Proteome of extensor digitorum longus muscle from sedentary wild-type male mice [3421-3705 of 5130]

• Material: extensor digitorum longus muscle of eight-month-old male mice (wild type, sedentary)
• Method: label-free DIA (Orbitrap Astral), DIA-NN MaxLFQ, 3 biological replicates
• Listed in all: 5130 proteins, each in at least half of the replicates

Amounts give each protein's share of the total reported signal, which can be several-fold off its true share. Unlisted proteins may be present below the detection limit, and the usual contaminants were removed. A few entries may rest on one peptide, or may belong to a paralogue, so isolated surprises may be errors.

rank	gene	description	abundance (ppm)
3421	Hspa14	Heat shock 70 kDa protein 14	8.2
3422	Cope	Coatomer subunit epsilon	8.2
3423	Itm2b	Integral membrane protein 2B	8.1
3424	Jam3	Junctional adhesion molecule C	8.1
3425	Tnks1bp1	182 kDa tankyrase-1-binding protein	8.1
3426	Tex2	Testis-expressed protein 2	8.1
3427	Hnrnph3	Heterogeneous nuclear ribonucleoprotein H3	8.1
3428	Tacc1/Tacc2	Transforming acidic coiled-coil-containing protein 1	8.1
3429	H2-K1	H-2 class I histocompatibility antigen, K-B alpha chain	8.1
3430	Tmem41b	Transmembrane protein 41B	8.1
3431	Mpp1	55 kDa erythrocyte membrane protein	8.1
3432	Lemd3	Inner nuclear membrane protein Man1	8.1
3433	Smim26	Gene model 561, (NCBI)	8.1
3434	Srsf10	Serine/arginine-rich splicing factor 10	8.1
3435	Osbpl11	Oxysterol-binding protein-related protein 11	8.1
3436	Smco1	Single-pass membrane and coiled-coil domain-containing protein 1	8.1
3437	Folr2	Folate receptor beta	8.1
3438	Hdgfl2	Hepatoma-derived growth factor-related protein 2	8.1
3439	Slc20a2	Sodium-dependent phosphate transporter 2	8.1
3440	Clec16a	Protein CLEC16A	8.1
3441	Rnf170	E3 ubiquitin-protein ligase RNF170	8.1
3442	Myct1	Myc target protein 1	8.1
3443	Nvl	Nuclear valosin-containing protein-like	8
3444	Tmbim6	Bax inhibitor 1	8
3445	Smim12	Small integral membrane protein 12	8
3446	Mtr	Methionine synthase	8
3447	Kif13b	Kinesin family member 13B	8
3448	Ppp2r2d	Serine/threonine-protein phosphatase 2A 55 kDa regulatory subunit B delta isoform	8
3449	Washc5	WASH complex subunit 5	8
3450	Kidins220	Kinase D-interacting substrate 220	8
3451	Birc6	Dual E2 ubiquitin-conjugating enzyme/E3 ubiquitin-protein ligase BIRC6	8
3452	Rhag	Ammonium transporter Rh type A	8
3453	Kcnc4	Voltage-gated potassium channel KCNC4	8
3454	Lig3	DNA ligase 3	8
3455	Ppbp	Chemokine subfamily B Cys-X-Cys	8
3456	Rnf14	E3 ubiquitin-protein ligase RNF14	8
3457	Arhgef10l	Rho guanine nucleotide exchange factor 10-like protein	8
3458	Nmd3	60S ribosomal export protein NMD3	8
3459	Grb14	Growth factor receptor-bound protein 14	8
3460	Mast4	Microtubule-associated serine/threonine-protein kinase 4	8
3461	Pde4dip	Myomegalin	8
3462	Q3UE31	Uncharacterized protein KIAA0930 homolog	8
3463	Fam234a	Protein FAM234A	8
3464	Chkb	Choline/ethanolamine kinase	8
3465	Prmt7	Protein arginine N-methyltransferase 7	8
3466	Abi1	Abl interactor 1	8
3467	Rbp1	Retinol-binding protein 1	7.9
3468	Sik3	Serine/threonine-protein kinase SIK3	7.9
3469	Znf207	BUB3-interacting and GLEBS motif-containing protein ZNF207	7.9
3470	Niban2	Protein Niban 2	7.9
3471	Coasy	Bifunctional coenzyme A synthase	7.9
3472	St3gal6	Type 2 lactosamine alpha-2,3-sialyltransferase	7.9
3473	Tmcc1	Transmembrane and coiled-coil domains protein 1	7.9
3474	Cnksr1	Connector enhancer of kinase suppressor of Ras 1	7.9
3475	Myof	Myoferlin	7.9
3476	Ddi2	Protein DDI1 homolog 2	7.9
3477	Gpld1	Phosphatidylinositol-glycan-specific phospholipase D	7.9
3478	Dym	Dymeclin	7.9
3479	Ppp6r1	Serine/threonine-protein phosphatase 6 regulatory subunit 1	7.9
3480	Rars2	Probable arginine--tRNA ligase, mitochondrial	7.9
3481	Rae1	mRNA export factor	7.9
3482	Lsm3	U6 snRNA-associated Sm-like protein LSm3	7.9
3483	Nop16	Nucleolar protein 16	7.9
3484	Lpl	Lipoprotein lipase	7.8
3485	U2surp	U2 snRNP-associated SURP motif-containing protein	7.8
3486	Srm	Spermidine synthase	7.8
3487	Aars2	Alanine--tRNA ligase, mitochondrial	7.8
3488	Igf2r	Cation-independent mannose-6-phosphate receptor	7.8
3489	Focad	Focadhesin	7.8
3490	Nhlrc1	E3 ubiquitin-protein ligase NHLRC1	7.8
3491	Scpep1	Retinoid-inducible serine carboxypeptidase	7.7
3492	Dnajb6	DnaJ homolog subfamily B member 6	7.7
3493	Rbms2	RNA-binding motif, single-stranded-interacting protein 2	7.7
3494	Ap3m1	AP-3 complex subunit mu-1	7.7
3495	Nudt19	Acyl-coenzyme A diphosphatase NUDT19	7.7
3496	Pacs1	Phosphofurin acidic cluster sorting protein 1	7.7
3497	Trmt10c	tRNA methyltransferase 10 homolog C	7.7
3498	Rad21	Double-strand-break repair protein rad21 homolog	7.7
3499	Crbn	Protein cereblon	7.7
3500	Fubp3	Far upstream element (FUSE)-binding protein 3	7.7
3501	Slc8a3	Sodium/calcium exchanger 3	7.7
3502	Clcc1	Chloride channel CLIC-like protein 1	7.7
3503	Rcbtb2	RCC1 and BTB domain-containing protein 2	7.6
3504	Mpv17	Mitochondrial inner membrane protein Mpv17	7.6
3505	Nmi	N-myc-interactor	7.6
3506	Ssrp1	FACT complex subunit SSRP1	7.6
3507	Herc2	E3 ubiquitin-protein ligase HERC2	7.6
3508	Vti1a	Vesicle transport through interaction with t-SNAREs homolog 1A	7.6
3509	Fkbp8	Peptidyl-prolyl cis-trans isomerase FKBP8	7.6
3510	Mrpl32	Large ribosomal subunit protein bL32m	7.6
3511	Fam3c	Protein FAM3C	7.6
3512	Abcb1a	ATP-dependent translocase ABCB1	7.6
3513	Spon1	Spondin-1	7.6
3514	Tnik/Mink1	Traf2 and NCK-interacting protein kinase	7.6
3515	Vps35l	VPS35 endosomal protein-sorting factor-like	7.6
3516	Mrpl49	Large ribosomal subunit protein mL49	7.6
3517	Rcc2	Protein RCC2	7.6
3518	Hs1bp3	HCLS1-binding protein 3	7.6
3519	Abhd6	Monoacylglycerol lipase ABHD6	7.6
3520	Snca	Alpha-synuclein	7.6
3521	Ntan1	Protein N-terminal asparagine amidohydrolase	7.6
3522	Brcc3	Lys-63-specific deubiquitinase BRCC36	7.6
3523	Capn7	Calpain-7	7.6
3524	Git2	ARF GTPase-activating protein GIT2	7.6
3525	Bag5	BAG family molecular chaperone regulator 5	7.5
3526	Epb42	Protein 4.2	7.5
3527	Ahcyl1	S-adenosylhomocysteine hydrolase-like protein 1	7.5
3528	Ablim3	Actin-binding LIM protein 3	7.5
3529	Bsdc1	BSD domain-containing protein 1	7.5
3530	P18528	Ig heavy chain V region 6.96	7.5
3531	Slc25a24	Mitochondrial adenyl nucleotide antiporter SLC25A24	7.5
3532	Osgep	tRNA N6-adenosine threonylcarbamoyltransferase	7.5
3533	Mup14	Major urinary protein 12	7.5
3534	Cpsf6	Cleavage and polyadenylation specificity factor subunit 6	7.5
3535	Ggps1	Geranylgeranyl pyrophosphate synthase	7.5
3536	Ubqln1	Ubiquilin-1	7.5
3537	Fadd	FAS-associated death domain protein	7.5
3538	Tfeb	Transcription factor EB	7.5
3539	Ggact	Gamma-glutamylaminecyclotransferase	7.5
3540	Pcna	Proliferating cell nuclear antigen	7.5
3541	Irf3	Interferon regulatory factor 3	7.5
3542	Ppig	Peptidyl-prolyl cis-trans isomerase G	7.5
3543	Ccdc167	Coiled-coil domain-containing protein 167	7.5
3544	Atp2b4	Plasma membrane calcium-transporting ATPase 4	7.4
3545	Chmp6	Charged multivesicular body protein 6	7.4
3546	Brox	BRO1 domain-containing protein BROX	7.4
3547	Tp53rkb	EKC/KEOPS complex subunit Tp53rkb	7.4
3548	Ehhadh	Peroxisomal bifunctional enzyme	7.4
3549	Kif21a	Kinesin-like protein KIF21A	7.4
3550	Tgfb1i1	Transforming growth factor beta-1-induced transcript 1 protein	7.4
3551	Tmem245	Transmembrane protein 245	7.4
3552	Ppt1	Palmitoyl-protein thioesterase 1	7.4
3553	Crppa	D-ribitol-5-phosphate cytidylyltransferase	7.4
3554	Pofut2	GDP-fucose protein O-fucosyltransferase 2	7.4
3555	Yars2	Tyrosine--tRNA ligase, mitochondrial	7.4
3556	Smim8	Small integral membrane protein 8	7.4
3557	Ugdh	UDP-glucose 6-dehydrogenase	7.4
3558	Pcm1	Pericentriolar material 1 protein	7.4
3559	Qtrt1	Queuine tRNA-ribosyltransferase catalytic subunit 1	7.4
3560	Timm23	Mitochondrial import inner membrane translocase subunit Tim23	7.4
3561	Ubtf	Nucleolar transcription factor 1	7.4
3562	Igkv1-135	Immunoglobulin kappa variable 1-135	7.4
3563	Psip1	PC4 and SFRS1-interacting protein	7.4
3564	Acot7	Cytosolic acyl coenzyme A thioester hydrolase	7.4
3565	Masp2	Mannan-binding lectin serine protease 2	7.4
3566	Pklr	Pyruvate kinase PKLR	7.4
3567	Get4	Golgi to ER traffic protein 4 homolog	7.4
3568	Igkv5-48	Immunoglobulin kappa variable 5-48	7.3
3569	Babam2	BRISC and BRCA1-A complex member 2	7.3
3570	Cadm3	Cell adhesion molecule 3	7.3
3571	Dis3	Exosome complex exonuclease RRP44	7.3
3572	Colec12	Collectin-12	7.3
3573	Lifr	Leukemia inhibitory factor receptor	7.3
3574	Abra	Actin-binding Rho-activating protein	7.3
3575	Naa30	N-alpha-acetyltransferase 30	7.3
3576	Ctsa	Lysosomal protective protein	7.3
3577	Ergic3	Endoplasmic reticulum-Golgi intermediate compartment protein 3	7.3
3578	Cemip2	Cell surface hyaluronidase	7.3
3579	Eya4	Protein phosphatase EYA4	7.3
3580	Nr3c1	Glucocorticoid receptor	7.3
3581	Jak1	Tyrosine-protein kinase JAK1	7.3
3582	Snrpa1	U2 small nuclear ribonucleoprotein A'	7.3
3583	Nbas	Neuroblastoma-amplified sequence	7.3
3584	Usp28	Ubiquitin carboxyl-terminal hydrolase 28	7.3
3585	Slc35b2	Adenosine 3'-phospho 5'-phosphosulfate transporter 1	7.3
3586	Ostn	Osteocrin	7.3
3587	Slc27a4	Long-chain fatty acid transport protein 4	7.3
3588	Hddc2	5'-deoxynucleotidase HDDC2	7.2
3589	Pycr2	Pyrroline-5-carboxylate reductase 2	7.2
3590	Tbc1d4	TBC1 domain family member 4	7.2
3591	Bltp2	Bridge-like lipid transfer protein family member 2	7.2
3592	Snw1	SNW domain-containing protein 1	7.2
3593	Fdx2	Ferredoxin-2, mitochondrial	7.2
3594	Ctsc	Dipeptidyl peptidase 1	7.2
3595	Dnajc1	DnaJ homolog subfamily C member 1	7.2
3596	Triobp	TRIO and F-actin-binding protein	7.2
3597	Narf	Nuclear prelamin A recognition factor	7.2
3598	Gng11	Guanine nucleotide-binding protein G(I)/G(S)/G(O) subunit gamma-11	7.2
3599	C4b	Complement C4-B	7.2
3600	Fcho2	F-BAR domain only protein 2	7.2
3601	Homer2	Homer protein homolog 2	7.2
3602	Nars2	Asparaginyl-tRNA synthetase	7.2
3603	Ate1	Arginyl-tRNA--protein transferase 1	7.2
3604	Fars2	Phenylalanine--tRNA ligase, mitochondrial	7.2
3605	Bcas2	Pre-mRNA-splicing factor SPF27	7.2
3606	Gk	Glycerol kinase	7.2
3607	Pabpn1	Polyadenylate-binding protein 2	7.2
3608	S100a16	Protein S100-A16	7.2
3609	Tbc1d10b	TBC1 domain family member 10B	7.2
3610	Pde4d	3',5'-cyclic-AMP phosphodiesterase 4D	7.2
3611	Slc25a10	Mitochondrial dicarboxylate carrier	7.1
3612	Dlgap4	Disks large-associated protein 4	7.1
3613	Ctsf	Cathepsin F	7.1
3614	Nras/Hras	GTPase NRas	7.1
3615	Washc4	WASH complex subunit 4	7.1
3616	Lyn	Tyrosine-protein kinase Lyn	7.1
3617	Nup153	Nuclear pore complex protein Nup153	7.1
3618	Elp3	Elongator complex protein 3	7.1
3619	Nemp1	Nuclear envelope integral membrane protein 1	7.1
3620	Coa6	Cytochrome c oxidase assembly factor 6 homolog	7.1
3621	Plin5	Perilipin-5	7.1
3622	Scyl2	SCY1-like protein 2	7.1
3623	Cep68	Centrosomal protein of 68 kDa	7.1
3624	Ggt5	Glutathione hydrolase 5 proenzyme	7.1
3625	Rxrb	Retinoic acid receptor RXR-beta	7
3626	Pfkfb2	6-phosphofructo-2-kinase/fructose-2,6-bisphosphatase 2	7
3627	Larp4	La-related protein 4	7
3628	Alkbh6	Probable RNA/DNA demethylase ALKBH6	7
3629	Hspa4l	Heat shock 70 kDa protein 4L	7
3630	Rgl2	Ral guanine nucleotide dissociation stimulator-like 2	7
3631	Metap1d	Methionine aminopeptidase 1D, mitochondrial	7
3632	Vat1l	Synaptic vesicle membrane protein VAT-1 homolog-like	7
3633	Fntb	Protein farnesyltransferase subunit beta	7
3634	Macf1	Microtubule-actin cross-linking factor 1, isoforms 1/2/3/4	7
3635	Dtd2	D-aminoacyl-tRNA deacylase 2	7
3636	Copz2	Coatomer subunit zeta-2	7
3637	Plbd1	Phospholipase B-like 1	7
3638	Xrcc1	DNA repair protein XRCC1	7
3639	Pcmtd2	Protein-L-isoaspartate O-methyltransferase domain-containing protein 2	7
3640	Plcb4	1-phosphatidylinositol 4,5-bisphosphate phosphodiesterase	7
3641	Pacs2	Phosphofurin acidic cluster sorting protein 2	7
3642	Neurl1	E3 ubiquitin-protein ligase NEURL1	7
3643	Map1b	Microtubule-associated protein 1B	7
3644	Stradb	STE20-related kinase adapter protein beta	7
3645	Tnpo3	Transportin-3	6.9
3646	Uap1	UDP-N-acetylhexosamine pyrophosphorylase	6.9
3647	Umps	Uridine 5'-monophosphate synthase	6.9
3648	Otulin	Ubiquitin thioesterase otulin	6.9
3649	Prrc2a	Protein PRRC2A	6.9
3650	Galnt2	Polypeptide N-acetylgalactosaminyltransferase 2	6.9
3651	Wars2	Tryptophan--tRNA ligase, mitochondrial	6.9
3652	Dhcr7	7-dehydrocholesterol reductase	6.9
3653	Cd2bp2	CD2 antigen cytoplasmic tail-binding protein 2	6.9
3654	Plcl1	Inactive phospholipase C-like protein 1	6.9
3655	Fam114a1	Protein Noxp20	6.9
3656	Rbm39	RNA-binding protein 39	6.9
3657	Isg15	Ubiquitin-like protein ISG15	6.9
3658	Ankrd17	Ankyrin repeat domain-containing protein 17	6.9
3659	Gmppa	Mannose-1-phosphate guanylyltransferase regulatory subunit alpha	6.9
3660	Prodh	Proline dehydrogenase 1, mitochondrial	6.9
3661	Sco2	Protein SCO2 homolog, mitochondrial	6.9
3662	Slain2	SLAIN motif-containing protein 2	6.9
3663	Gnai3	Guanine nucleotide-binding protein G(i) subunit alpha-3	6.9
3664	Gnl3	Guanine nucleotide-binding protein-like 3	6.9
3665	Eef1akmt1	EEF1A lysine methyltransferase 1	6.9
3666	Bud31	Protein BUD31 homolog	6.9
3667	Smpd1	Sphingomyelin phosphodiesterase	6.9
3668	Dgkz	Diacylglycerol kinase zeta	6.8
3669	Rft1	Man(5)GlcNAc(2)-PP-dolichol translocation protein RFT1	6.8
3670	Ipo9	Importin-9	6.8
3671	Them4	Acyl-coenzyme A thioesterase THEM4	6.8
3672	Ppp1r12c	Protein phosphatase 1 regulatory subunit 12C	6.8
3673	Fbxo7	F-box only protein 7	6.8
3674	Ddx42	ATP-dependent RNA helicase DDX42	6.8
3675	Acot11	Acyl-coenzyme A thioesterase 11	6.8
3676	Tbc1d22a	TBC1 domain family member 22A	6.8
3677	Dnajc16	DnaJ homolog subfamily C member 16	6.8
3678	Rnf126	E3 ubiquitin-protein ligase RNF126	6.8
3679	Srsf5	Serine/arginine-rich splicing factor 5	6.8
3680	Trip12	E3 ubiquitin-protein ligase TRIP12	6.8
3681	Mon1a	Vacuolar fusion protein MON1 homolog A	6.8
3682	Ifi205a	Interferon-activable protein 205-A	6.8
3683	Scrib	Protein scribble homolog	6.8
3684	Mrpl27	Large ribosomal subunit protein bL27m	6.8
3685	Csnk1d	Casein kinase I isoform delta	6.8
3686	Nasp	Nuclear autoantigenic sperm protein	6.8
3687	Oard1	ADP-ribose glycohydrolase OARD1	6.8
3688	Mtpap	Poly(A) RNA polymerase, mitochondrial	6.8
3689	Nudt18	8-oxo-dGDP phosphatase NUDT18	6.8
3690	Snrpb2	U2 small nuclear ribonucleoprotein B''	6.8
3691	Cert1	Ceramide transfer protein	6.7
3692	Supt6h	Transcription elongation factor SPT6	6.7
3693	Kif2a	Kinesin-like protein KIF2A	6.7
3694	Sh2b1	SH2B adapter protein 1	6.7
3695	Ston2	Stonin-2	6.7
3696	Ap3d1	AP-3 complex subunit delta-1	6.7
3697	Sort1	Sortilin	6.7
3698	Ube3b	Ubiquitin-protein ligase E3B	6.7
3699	Ldah	Lipid droplet-associated hydrolase	6.7
3700	Cdkn1b	Cyclin-dependent kinase inhibitor 1B	6.7
3701	Rcan1	Calcipressin-1	6.7
3702	Ubqln4	Ubiquilin-4	6.7
3703	Itsn2	Intersectin-2	6.7
3704	Mrpl30	Large ribosomal subunit protein uL30m	6.7
3705	Lrrfip2	Leucine-rich repeat flightless-interacting protein 2	6.7